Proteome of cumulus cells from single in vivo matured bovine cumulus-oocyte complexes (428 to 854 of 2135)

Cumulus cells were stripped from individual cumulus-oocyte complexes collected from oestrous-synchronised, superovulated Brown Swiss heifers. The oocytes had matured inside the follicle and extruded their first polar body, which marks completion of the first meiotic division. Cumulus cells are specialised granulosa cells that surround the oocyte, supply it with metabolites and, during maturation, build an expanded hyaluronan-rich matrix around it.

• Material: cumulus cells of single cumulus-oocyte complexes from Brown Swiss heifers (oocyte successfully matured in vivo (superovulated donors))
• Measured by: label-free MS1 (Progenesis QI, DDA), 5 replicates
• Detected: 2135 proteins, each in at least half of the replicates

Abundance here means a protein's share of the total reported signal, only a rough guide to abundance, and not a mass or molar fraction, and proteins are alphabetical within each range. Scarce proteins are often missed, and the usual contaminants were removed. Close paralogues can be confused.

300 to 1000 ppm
gene_or_accession,protein_id,name
CD58,A7YW37,CD58 protein
CIP29,Q2TBX1,Cytokine induced protein 29 kDa
F1MHJ6,F1MHJ6,60S ribosomal protein L18a
KPNB1,E1BFV0,Uncharacterized protein
NUCKS1,Q29S11,Nuclear ubiquitous casein and cyclin-dependent kinase substrate 1
PTGFRN,F1MT41,Uncharacterized protein

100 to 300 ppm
gene,protein_id,name
A2M,Q7SIH1,Alpha-2-macroglobulin
ACADM,Q3SZB4,"Medium-chain specific acyl-CoA dehydrogenase, mitochondrial"
ACADVL,P48818,"Very long-chain specific acyl-CoA dehydrogenase, mitochondrial"
ACBD3,F1MRE5,Uncharacterized protein
ACLY,Q32PF2,ATP-citrate synthase
ACSS3,A7MB45,"Acyl-CoA synthetase short-chain family member 3, mitochondrial"
ACTR1B,A4IFE3,Beta-centractin
ACTR2,A7MB62,Actin-related protein 2
ADH5,Q3ZC42,Alcohol dehydrogenase class-3
ADK,F1N468,Uncharacterized protein
ADPGK,A2VE47,ADP-dependent glucokinase
ADSL,A3KN12,Adenylosuccinate lyase
AHNAK,F1MCK2,Uncharacterized protein
AIFM1,E1BJA2,Uncharacterized protein
AKR7A2,A6QPH7,AKR7A2 protein
ALDH2/ALDH1B1,P20000,"Aldehyde dehydrogenase, mitochondrial"
ALDH3A2,A6QQT4,Aldehyde dehydrogenase
ALDH7A1,Q2KJC9,Alpha-aminoadipic semialdehyde dehydrogenase
ANP32A,P51122,Acidic leucine-rich nuclear phosphoprotein 32 family member A
ANP32B,Q3SZC6,Acidic leucine-rich nuclear phosphoprotein 32 family member B
AP2B1,P63009,AP-2 complex subunit beta
APCS,Q3T004,Serum amyloid P-component
ARCN1,P53619,Coatomer subunit delta
ARFGAP3,Q17R07,ADP-ribosylation factor GTPase-activating protein 3
ARG1,Q2KJ64,Arginase-1
ARL6IP1,A0JN37,ADP-ribosylation factor-like 6 interacting protein 1
ARL6IP5,Q5E9M1,PRA1 family protein 3
ARL8B,Q2KI07,ADP-ribosylation factor-like protein 8B
ATP11C,F1N3G6,Uncharacterized protein
ATP2A1,Q0VCY0,Sarcoplasmic/endoplasmic reticulum calcium ATPase 1
ATP5F1D,P05630,"ATP synthase F(1) complex subunit delta, mitochondrial"
ATP5MF,Q28851,"ATP synthase F(0) complex subunit f, mitochondrial"
ATP6V0D1,P61420,V-type proton ATPase subunit d 1
ATP6V1A,P31404,V-type proton ATPase catalytic subunit A
ATP6V1B2/ATP6V1B1,P31408,"V-type proton ATPase subunit B, brain isoform"
B1PK18,B1PK18,"1,4-alpha-glucan branching enzyme 1"
BCAT2,Q5EA40,"Branched-chain-amino-acid aminotransferase, mitochondrial"
C1QC,Q1RMH5,C1QC protein
C9,Q3MHN2,Complement component C9
CAND1,A7MBJ5,Cullin-associated NEDD8-dissociated protein 1
CAP1,Q3SYV4,Adenylyl cyclase-associated protein 1
CAPN2,Q27971,Calpain-2 catalytic subunit
CAPNS1,P13135,Calpain small subunit 1
CAPRIN1,Q1LZB6,Caprin-1
CAPZA1,A4FUA8,F-actin-capping protein subunit alpha-1
CAPZB,P79136,F-actin-capping protein subunit beta
CAT,P00432,Catalase
CATHL1,P22226,Cathelicidin-1
CBX5,Q52T68,Uncharacterized protein
CCAR2,E1B9H3,Uncharacterized protein
CCT6A,Q3MHL7,T-complex protein 1 subunit zeta
CCT6B,F1MQ35,T-complex protein 1 subunit zeta-2
CCT7,Q2NKZ1,T-complex protein 1 subunit eta
CD151,Q3ZBH3,CD151 antigen
CDC37,Q5EAC6,Hsp90 co-chaperone Cdc37
CFDP2,O02751,Craniofacial development protein 2
CGN1,P23805,Conglutinin
CHCHD3,Q5E9D3,MICOS complex subunit MIC19
CHMP4B,Q08E32,CHMP4B protein
CISD1,Q3ZBU2,CDGSH iron-sulfur domain-containing protein 1
CLIC1,Q5E9B7,Chloride intracellular channel protein 1
CLIC4,Q9XSA7,Chloride intracellular channel protein 4
CLTA,P04973,Clathrin light chain A
CMTM6,F1N680,Uncharacterized protein
CNPY2,Q1LZ72,Canopy 2 homolog (Zebrafish)
CNPY4,Q3SWX1,Protein canopy homolog 4
COL21A1,A6QPA4,COL21A1 protein
COL4A1,Q7SIB2,Collagen alpha-1(IV) chain
COPB1,A0JN39,Coatomer subunit beta
COPB2,P35605,Coatomer subunit beta'
COX5B,P00428,"Cytochrome c oxidase subunit 5B, mitochondrial"
COX6B1/COX6B2,P00429,Cytochrome c oxidase subunit 6B1
CPD,E1BLR9,Uncharacterized protein
CRELD1,Q5EA46,Protein disulfide isomerase CRELD1
CRELD2,Q2KIT5,Protein disulfide isomerase CRELD2
CRISPLD2,A6QLZ7,Cysteine-rich secretory protein LCCL domain-containing 2
CSRP2,Q32LE9,Cysteine and glycine-rich protein 2
CSTB,P25417,Cystatin-B
CTNNA1,Q3MHM6,Catenin alpha-1
CTSB,P07688,Cathepsin B
CYB5B,Q0P5F6,CYB5B protein
DARS1,Q3SYZ4,"Aspartate--tRNA ligase, cytoplasmic"
DBNL,A6H7G2,Drebrin-like protein
DDX1,Q0IIK5,ATP-dependent RNA helicase DDX1
DDX4,Q5W5U4,Probable ATP-dependent RNA helicase DDX4
DEK,A5PJQ1,DEK protein
DHCR7,Q5E9J5,7-dehydrocholesterol reductase
DHX15,A5D7D9,DHX15 protein
DIABLO,Q2NL36,Diablo homolog (Drosophila)
DLAT,P11180,Dihydrolipoyllysine-residue acetyltransferase component of pyruvate dehydrogenase complex
DLD,F1N206,"Dihydrolipoyl dehydrogenase, mitochondrial"
DNAJA1,Q5E954,DnaJ homolog subfamily A member 1
DNAJB11,Q3ZBA6,DnaJ homolog subfamily B member 11
DNPEP,Q2HJH1,Aspartyl aminopeptidase
DPM3,Q3ZC71,Dolichol-phosphate mannosyltransferase subunit 3
DSTN,Q5E9D5,Destrin
DYNC1H1,E1BDX8,Uncharacterized protein
DYNLL1,P61285,"Dynein light chain 1, cytoplasmic"
E1B7A8,E1B7A8,40S ribosomal protein S27
E1BH84,E1BH84,Uncharacterized protein
ECHS1,Q58DM8,"Enoyl-CoA hydratase, mitochondrial"
ECI2,F1MWY9,Uncharacterized protein
EIF2S1,P68102,Eukaryotic translation initiation factor 2 subunit 1
EIF2S3,Q2KHU8,Eukaryotic translation initiation factor 2 subunit 3
EIF3A,E1B7R4,Eukaryotic translation initiation factor 3 subunit A
EIF3B,A7MB16,Eukaryotic translation initiation factor 3 subunit B
EIF4B,F1MYS7,Uncharacterized protein
EIF4H,Q1JPH6,Eukaryotic translation initiation factor 4H
ELAVL1,Q3ZCE2,"ELAV (Embryonic lethal, abnormal vision, Drosophila)-like 1 (Hu antigen R)"
ELOC,Q2KII4,Elongin-C
EMD,Q3SX08,EMD protein
EMID1,F1MNZ8,Uncharacterized protein
EPB41L2,E1BDB0,Uncharacterized protein
EPDR1,A6QLI0,Mammalian ependymin-related protein 1
EPHX2,F6QS88,Uncharacterized protein
EPM2AIP1,F1MVT7,Uncharacterized protein
EPRS,G3X6L9,Bifunctional glutamate/proline--tRNA ligase
ERH,Q3SZC0,Enhancer of rudimentary homolog
ERLIN1,G3N0U8,Uncharacterized protein
ES1,Q3T0U3,Es1 protein
ETHE1,Q3T094,"Persulfide dioxygenase ETHE1, mitochondrial"
F1MKC4,F1MKC4,Uncharacterized protein
F1MLW8,F1MLW8,Uncharacterized protein
F1MS16,F1MS16,Plasma membrane calcium-transporting ATPase
FABP3,P10790,"Fatty acid-binding protein, heart"
FAM114A1,E1BFB9,Protein FAM114A2
FAM129A,F1N2F1,Niban apoptosis regulator 1
FAM3A,Q0VC39,"Family with sequence similarity 3, member A"
FASN,F1N647,Fatty acid synthase
FBL,F1MM59,Uncharacterized protein
FDX1,P00257,"Adrenodoxin, mitochondrial"
FH,Q148D3,Fumarate hydratase
FKBP1A,P18203,Peptidyl-prolyl cis-trans isomerase FKBP1A
FKBP2,Q32PA9,Peptidyl-prolyl cis-trans isomerase FKBP2
FKBP3,P26884,Peptidyl-prolyl cis-trans isomerase FKBP3
FKBP4,Q9TRY0,Peptidyl-prolyl cis-trans isomerase FKBP4
FKBP5,G3MXV0,Uncharacterized protein
FST,P50291,Follistatin
FTH1,O46414,Ferritin heavy chain
FUSIP1,Q3ZBU5,FUS interacting protein (Serine/arginine-rich) 1
G3BP1,Q32LC7,Ras GTPase-activating protein-binding protein 1
G6PD,F1MMK2,Glucose-6-phosphate 1-dehydrogenase
GBAS,Q3SWX4,Glioblastoma amplified sequence
GCSH,P20821,"Glycine cleavage system H protein, mitochondrial"
GDI2,P50397,Rab GDP dissociation inhibitor beta
GFPT1,A8E645,GFPT1 protein
GLOD4,A7MBI6,GLOD4 protein
GMPS,F1MC86,Uncharacterized protein
GNAI3,Q3ZCA7,"Guanine nucleotide binding protein (G protein), alpha inhibiting activity polypeptide 3"
GNAS,P04896,Guanine nucleotide-binding protein G(s) subunit alpha isoforms short
GNAT1,P04695,Guanine nucleotide-binding protein G(t) subunit alpha-1
GNB1,P62871,Guanine nucleotide-binding protein G(I)/G(S)/G(T) subunit beta-1
GOLM1,E1BLA8,Uncharacterized protein
GOLM2,A2VE10,Protein GOLM2
GOLT1B,Q2YDE3,Vesicle transport protein GOT1B
GPT,A4IFH5,Alanine aminotransferase 1
GPX7,A6QLY2,Glutathione peroxidase 7
GSN,Q3SX14,Gelsolin
GSTA2,O18879,Glutathione S-transferase A2
GSTM1,Q9N0V4,Glutathione S-transferase Mu 1
H1-0,Q0IIJ2,Histone H1.0
H1FX,F1MMU4,H1.10 linker histone
HADHB,O46629,"Trifunctional enzyme subunit beta, mitochondrial"
HARS1,Q2KI84,"Histidine--tRNA ligase, cytoplasmic"
HDGF,Q9XSK7,Hepatoma-derived growth factor
HDLBP,F1MT25,Uncharacterized protein
HIBADH,Q2HJD7,"3-hydroxyisobutyrate dehydrogenase, mitochondrial"
HINT1,P62958,Adenosine 5'-monophosphoramidase HINT1
HINT2,Q8SQ21,Adenosine 5'-monophosphoramidase HINT2
HK2,E1BME6,Uncharacterized protein
HMGB3,Q32L31,High mobility group protein B3
HMGCS2,Q2KIE6,"Hydroxymethylglutaryl-CoA synthase, mitochondrial"
HMGN2,P02313,Non-histone chromosomal protein HMG-17
HMOX1,Q5E9F2,Heme oxygenase 1
HNRNPAB,Q3ZC44,Heterogeneous nuclear ribonucleoprotein A/B
HNRNPF,Q5E9J1,Heterogeneous nuclear ribonucleoprotein F
HNRNPH3,E1BB17,Uncharacterized protein
HNRNPR,A3KMV6,HNRNPR protein
HNRNPUL2,E1BNQ9,Uncharacterized protein
HNRPM,Q3SYX2,HNRPM protein
HP1BP3,Q08DU9,Heterochromatin protein 1-binding protein 3
HPRT1,Q3SZ18,Hypoxanthine-guanine phosphoribosyltransferase
HRMT1L2,Q5E949,HMT1 hnRNP methyltransferase-like 2 isoform 3
HSD17B4,Q0IIL6,Hydroxysteroid (17-beta) dehydrogenase 4
HSPA4,E1BBY7,Uncharacterized protein
IGF2R,P08169,Cation-independent mannose-6-phosphate receptor
IGK,Q05B55,IGK protein
IKBIP,A2VE53,Inhibitor of nuclear factor kappa-B kinase-interacting protein
ILF2,F2Z4E7,Uncharacterized protein
ILF3,Q0V8D5,Interleukin enhancer binding factor 3 isoform c
INHA,P07994,Inhibin alpha chain
ITGA6,E1BFQ6,Uncharacterized protein
ITGAV,P80746,Integrin alpha-V
KARS,F1MMK8,Lysine--tRNA ligase
KHDRBS1,Q29RQ2,"KH domain containing, RNA binding, signal transduction associated 1"
KHSRP,F1MHR6,Uncharacterized protein
LAMA1,F1MEG3,Uncharacterized protein
LAMB2,E1BDK6,Uncharacterized protein
LAMC1,F1MD77,Uncharacterized protein
LAMP1,Q05204,Lysosome-associated membrane glycoprotein 1
LAMP2,G3MXJ5,Uncharacterized protein
LAP3,P00727,Cytosol aminopeptidase
LAPTM4B,A6QQ25,Lysosomal protein transmembrane 4 beta
LETM1,Q0VCA3,Mitochondrial proton/calcium exchanger protein
LOC283398,A5D9G3,Similar to Succinyl-CoA ligase
LOC535277,A6QR15,LOC535277 protein
LOC539976,A4FUY3,LOC539976 protein
LOC789567,A6H7H3,Estradiol 17-beta-dehydrogenase 12
LONP1,Q59HJ6,"Lon protease homolog, mitochondrial"
LRP8,A1A3Z1,Low density lipoprotein receptor-related protein 8
LRPPRC,E1BPX9,Uncharacterized protein
LYPLA1,Q3MHR0,Acyl-protein thioesterase 1
MAGT1,G3MY77,Uncharacterized protein
MAOA,P21398,Amine oxidase [flavin-containing] A
MAP4,P36225,Microtubule-associated protein 4
MAPRE1,Q3ZBD9,Microtubule-associated protein RP/EB family member 1
MARCKSL1,Q0VBZ9,MARCKS-related protein
MCAM,E1BHQ9,Uncharacterized protein
ME1,B8Y898,Malic enzyme
ME2,Q08DM3,Malic enzyme
MESD,Q3T0U1,LRP chaperone MESD
MGARP,A6QLZ1,Protein MGARP
MGC139150,A5D7B8,MGC139150 protein
MRPL12,H9KUU7,"39S ribosomal protein L12, mitochondrial"
MT-CO2,P68530,Cytochrome c oxidase subunit 2
MTHFD1,A4FUD0,MTHFD1 protein
MTHFD1L,Q0VCR7,"Monofunctional C1-tetrahydrofolate synthase, mitochondrial"
MX1/MX2,P79135,Interferon-induced GTP-binding protein Mx1
MYDGF,P62248,Myeloid-derived growth factor
MYEF2,A6QQP0,MYEF2 protein
MYH10,Q27991,Myosin-10
MYO1B,A6QLD6,MYO1B protein
MYOF,F1N3I4,Uncharacterized protein
NAP1L1,A6H767,Nucleosome assembly protein 1-like 1
NAP1L4,Q2TA40,Nucleosome assembly protein 1-like 4
NAPA/NAPB,P81125,Alpha-soluble NSF attachment protein
NDUFA2,Q02370,NADH dehydrogenase [ubiquinone] 1 alpha subcomplex subunit 2
NDUFA4,Q01321,Cytochrome c oxidase subunit NDUFA4
NDUFA4L2,Q3SZ44,NADH dehydrogenase [ubiquinone] 1 alpha subcomplex subunit 4-like 2
NDUFB11,Q8HXG5,"NADH dehydrogenase [ubiquinone] 1 beta subcomplex subunit 11, mitochondrial"
NDUFS1,P15690,"NADH-ubiquinone oxidoreductase 75 kDa subunit, mitochondrial"
NEDD8,P61282,Ubiquitin-like protein NEDD8
NES,F1MQ21,Uncharacterized protein
NOMO1,F1MF76,Uncharacterized protein
NOP56,Q3SZ63,Nucleolar protein 56
NPTN,Q0VD06,Neuroplastin
NSDHL,Q3ZBE9,"Sterol-4-alpha-carboxylate 3-dehydrogenase, decarboxylating"
NSFL1C,Q3SZC4,NSFL1 cofactor p47
NUCB1,Q0P569,Nucleobindin-1
NUDC,Q17QG2,Nuclear migration protein nudC
O02717,O02717,Non-muscle myosin heavy chain
ORM1,Q3SZR3,Alpha-1-acid glycoprotein
OTUB1,Q3T0Y1,"OTU domain, ubiquitin aldehyde binding 1"
PABPC4,A4IFC3,PABPC4 protein
PAFAH1B3,Q29460,Platelet-activating factor acetylhydrolase IB subunit alpha1
PAICS,F1MN04,Uncharacterized protein
PAK1,Q08E52,Serine/threonine-protein kinase PAK 1
PARP1,P18493,Poly [ADP-ribose] polymerase 1
PBXIP1,A6QLY7,Pre-B-cell leukemia transcription factor-interacting protein 1
PCNA,Q3ZBW4,Proliferating cell nuclear antigen
PDAP1,F1MNS8,Uncharacterized protein
PDHA1,A7MB35,"Pyruvate dehydrogenase E1 component subunit alpha, somatic form, mitochondrial"
PDIA5,Q2KIL5,Protein disulfide-isomerase A5
PDLIM1,A6H7E3,PDZ and LIM domain 1
PFKP,E1BCW3,6-phosphofructokinase
PGM1,Q08DP0,Phosphoglucomutase-1
PGM2,A6QQ11,PGM2 protein
PGP,Q2T9S4,Glycerol-3-phosphate phosphatase
PHPT1,Q32PA4,14 kDa phosphohistidine phosphatase
PLAT,Q28198,Tissue-type plasminogen activator
PLEC,E1BF59,Uncharacterized protein
PLS3/PLS1,A7E3Q8,Plastin-3
PNP,P55859,Purine nucleoside phosphorylase
POLDIP2,A5D9H9,DNA polymerase delta interacting protein 2
PPP2CA,P67774,Serine/threonine-protein phosphatase 2A catalytic subunit alpha isoform
PPP2R1A,A5D973,"Alpha isoform of regulatory subunit A, protein phosphatase 2"
PPT1,P45478,Palmitoyl-protein thioesterase 1
PRAF2,Q2KHX3,PRA1 family protein 2
PRDX3,P35705,"Thioredoxin-dependent peroxide reductase, mitochondrial"
PRDX5,Q9BGI1,"Peroxiredoxin-5, mitochondrial"
PRPF19,Q08E38,Pre-mRNA-processing factor 19
PSIP1,Q8MJG1,PC4 and SFRS1-interacting protein
PSMA4/GGT7,Q3ZCK9,Proteasome subunit alpha type-4
PSMA6,Q2YDE4,Proteasome subunit alpha type-6
PSMB3,P33672,Proteasome subunit beta type-3
PSMB4,Q3T108,Proteasome subunit beta type-4
PSMB5,Q32KL2,Proteasome subunit beta type-5
PSMB7,F1MBI1,Proteasome subunit beta type
PSMC1,A4FUZ3,"Proteasome (Prosome, macropain) 26S subunit, ATPase, 1"
PSMC2,Q5E9F9,26S proteasome regulatory subunit 7
PSMC6,F1MLV1,26S protease regulatory subunit 10B
PSMD1,A7MBA2,PSMD1 protein
PSMD13,Q5E964,26S proteasome non-ATPase regulatory subunit 13
PSMD2,P56701,26S proteasome non-ATPase regulatory subunit 2
PSME1,Q4U5R3,Proteasome activator complex subunit 1
PTGES,Q95L14,Prostaglandin E synthase
PTMA,Q2LDY9,Prothymosin alpha
PTX3,Q0VCG9,Pentraxin-related protein PTX3
PUF60,Q2HJG2,Poly(U)-binding-splicing factor PUF60
PYGL/PYGB,Q0VCM4,"Glycogen phosphorylase, liver form"
Q32T06,Q32T06,Endopin 2C
Q8WMQ6,Q8WMQ6,Filamin A
QDPR,Q3T0Z7,Dihydropteridine reductase
RAB13,Q58DS5,Ras-related protein Rab-13
RAB1B,Q2HJH2,Ras-related protein Rab-1B
RAB3B,P10948,Ras-related protein Rab-3B
RAB5C,Q58DS9,Ras-related protein Rab-5C
RAB6C,F1MBF6,Uncharacterized protein
RAB7A,F1MJQ1,Ras-related protein Rab-7a
RAC1,P62998,Ras-related C3 botulinum toxin substrate 1
RANBP1,Q3T0M7,Ran-specific GTPase-activating protein
RARS1,A7YW98,"Arginine--tRNA ligase, cytoplasmic"
RBM3,F6RBQ9,Uncharacterized protein
RBM39,F6QIA5,Uncharacterized protein
RBP1,P02694,Retinol-binding protein 1
RCN2,Q0VCQ9,"Reticulocalbin 2, EF-hand calcium binding domain"
RDH11,E1BM93,Uncharacterized protein
RGN,Q9TTJ5,Regucalcin
RHOA,P61585,Transforming protein RhoA
RPL21,Q861S4,Similar to ribosomal protein L21
RPL26,P61257,Large ribosomal subunit protein uL24
RPL29,Q58DW3,Large ribosomal subunit protein eL29
RPL30,Q3T0D5,Large ribosomal subunit protein eL30
RPL35A,Q56JY1,Large ribosomal subunit protein eL33
RPL36,Q3T171,Large ribosomal subunit protein eL36
RPL36A,Q3SZ59,Large ribosomal subunit protein eL42
RPRD1B,A6QLW3,RPRD1B protein
RPS21,Q32PB8,Small ribosomal subunit protein eS21
RPS23,Q3T199,Small ribosomal subunit protein uS12
RPS24,Q56JU9,Small ribosomal subunit protein eS24
RPS28,Q56JX6,Small ribosomal subunit protein eS28
RPS7,A6H769,Small ribosomal subunit protein eS7
RTCB,Q5E9T9,RNA-splicing ligase RtcB homolog
RUVBL1,A7MBG8,RUVBL1 protein
RUVBL2,F1MSD2,Uncharacterized protein
SAFB2,E1BDE7,Uncharacterized protein
SAMM50,Q2HJ55,Sorting and assembly machinery component 50 homolog
SAR1A,Q3T0D7,Small COPII coat GTPase SAR1A
SCAMP1,Q3T0D2,Secretory carrier membrane protein 1
SCCPDH,Q3T067,Saccharopine dehydrogenase-like oxidoreductase
SCD,Q9TT94,Stearoyl-CoA desaturase
SEC11A,P67810,Signal peptidase complex catalytic subunit SEC11A
SEC13,Q3ZCC9,Protein SEC13 homolog
SEC23A,A2VDL8,Protein transport protein Sec23A
SEC62,F1MUP3,SEC62 protein
SEPTIN2,Q2NKY7,Septin-2
SERBP1,A1L5B7,SERPINE1 mRNA binding protein 1
SERPINA1,P34955,Alpha-1-antiproteinase
SERPINA3-2/SERPINA3-1,A2I7M9,Serpin A3-2
SERPINA3-4/SERPINA3-3,A2I7N0,Serpin A3-4
SF3A1,A2VDN6,Splicing factor 3A subunit 1
SF3B3,A0JN52,Splicing factor 3B subunit 3
SH3BGRL3,G3X6S5,SH3 domain-binding glutamic acid-rich-like protein 3
SLC12A7,F1N140,Uncharacterized protein
SLC16A1,Q3MHW6,Monocarboxylate transporter 1
SLC16A3,F1MXZ2,Uncharacterized protein
SLC25A1,P79110,"Tricarboxylate transport protein, mitochondrial"
SLC25A11,P22292,Mitochondrial 2-oxoglutarate/malate carrier protein
SLC29A1,Q3ZC83,"Solute carrier family 29 (Nucleoside transporters), member 1"
SLC39A8,E1BQ28,Uncharacterized protein
SLMAP,E1BMC6,Uncharacterized protein
SMAD2,Q1W668,Mothers against decapentaplegic homolog 2
SNRPA1,A6H788,SNRPA1 protein
SNRPB,Q58DW4,Small nuclear ribonucleoprotein-associated protein B'
SNRPD1,Q3ZC10,Small nuclear ribonucleoprotein Sm D1
SNRPF,Q3T0Z8,Small nuclear ribonucleoprotein F
SNU13,Q3B8S0,NHP2-like protein 1
SPCS2,E1BEI2,Uncharacterized protein
SRI,Q0IIA3,Sorcin
SRP72,E1BB38,Signal recognition particle subunit SRP72
SSB,P10881,Lupus La protein homolog
SSR4,Q2TBX5,Translocon-associated protein subunit delta
STMN1,Q3T0C7,Stathmin
STOML2,A5PJA6,Stomatin (EPB72)-like 2
STRBP,Q08E27,Spermatid perinuclear RNA-binding protein
STT3A,Q2KJI2,Dolichyl-diphosphooligosaccharide--protein glycosyltransferase subunit STT3A
STT3B,A5D7G6,STT3B protein
SUB1,A7YWC6,SUB1 protein
SUCLA2,F1MGC0,Succinyl-CoA ligase
SUCLG2,Q3MHX5,"Succinate--CoA ligase [GDP-forming] subunit beta, mitochondrial"
SURF4,A7YY49,Surfeit locus protein 4
SYNCRIP,F1MCT8,SYNCRIP protein
SYNE2,F1MF78,Uncharacterized protein
TALDO1,G5E5C8,Transaldolase
TBCA,P48427,Tubulin-specific chaperone A
TCEB2,Q3SZ32,Elongin B
TCP1,G5E531,T-complex protein 1 subunit alpha
TFG,Q3SX36,TFG protein
THBS1,F1N3A1,Thrombospondin-1
THRAP3,E1B7W1,Uncharacterized protein
TM9SF2,F1N672,Uncharacterized protein
TM9SF3,E1BMF1,Uncharacterized protein
TMED2,C3V9V7,RNP24
TMEM176B,A6H741,TMEM176B protein
TMEM30A,Q17QL5,Cell cycle control protein 50A
TMEM43,A6QQR5,TMEM43 protein
TMX3,A6QL97,TMX3 protein
TMX4,A6H732,TMX4 protein
TNPO1,Q3SYU7,Transportin-1
TOMM70A,Q08E34,Translocase of outer mitochondrial membrane 70
TPM2,Q5KR48,Tropomyosin beta chain
TPM3,Q5KR47,Tropomyosin alpha-3 chain
TPT1,Q5E984,Translationally-controlled tumor protein
TRIM28,E1BJG5,Uncharacterized protein
TUBA4A,P81948,Tubulin alpha-4A chain
TUBB2B,E1BJB1,Tubulin beta-2B chain
TXNDC12,Q5E936,Thioredoxin domain-containing protein 12
TXNDC5,F1MKS3,Uncharacterized protein
TXNL1,Q0II43,Uncharacterized protein
UAP1,A5D9G1,UDP-N-acteylglucosamine pyrophosphorylase 1
UBE2D3,Q3ZCF7,Ubiquitin-conjugating enzyme E2 D3
UBE2V2/UBE2V1,Q3SZ43,Ubiquitin-conjugating enzyme E2 variant 2
UBXN4,Q3ZBU9,UBX domain-containing protein 4
UGGT1,E1B9R3,Uncharacterized protein
UNC84B,A6QLV1,UNC84B protein
UQCR10,P00130,Cytochrome b-c1 complex subunit 9
UQCRFS1,P13272,"Cytochrome b-c1 complex subunit Rieske, mitochondrial"
USO1,P41541,General vesicular transport factor p115
VAMP3,Q2KJD2,Vesicle-associated membrane protein 3
VAT1,F1MUP9,Uncharacterized protein
WDR1,Q2KJH4,WD repeat-containing protein 1